== cyk-3 Ubiquitin carboxyl-terminal hydrolase cyk-3 in Caenorhabditis elegans ==

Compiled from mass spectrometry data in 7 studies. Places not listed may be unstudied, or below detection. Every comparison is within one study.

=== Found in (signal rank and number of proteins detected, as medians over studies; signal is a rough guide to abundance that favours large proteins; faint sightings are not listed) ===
• larva — rank 1900 of 3300 (1 study)
• dauer larva — rank 1900 of 3100 (1 study)
• whole animal — rank 3200 of 5500 (2 studies, 3100 to 3200)
• L4 larva — rank 3500 of 6000 (1 study)
• young adult — rank 3400 of 5400 (1 study)
• whole body — rank 3400 of 5300 (2 studies, 3200 to 3600)

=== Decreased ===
• soluble fraction of lysate from non-synchronized hsp-17 deletion Caenorhabditis elegans heated at 37 °C; added Sip1 vs no added chaperone: 1.5x (n=4)

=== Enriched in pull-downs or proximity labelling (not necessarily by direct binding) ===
• antiserum co-immunoprecipitations from lysate of mixed-stage Caenorhabditis elegans worms; Hsp16.2 pull-down vs pre-immune serum control, at 20 °C: 2.9x (n=3)
• antiserum co-immunoprecipitations from lysate of mixed-stage Caenorhabditis elegans worms; Sip1 pull-down vs pre-immune serum control, at 37 °C: 7.4x (n=3)
• antiserum co-immunoprecipitations from lysate of mixed-stage Caenorhabditis elegans worms; Hsp16.2 pull-down vs pre-immune serum control, at 37 °C: 7.4x (n=3)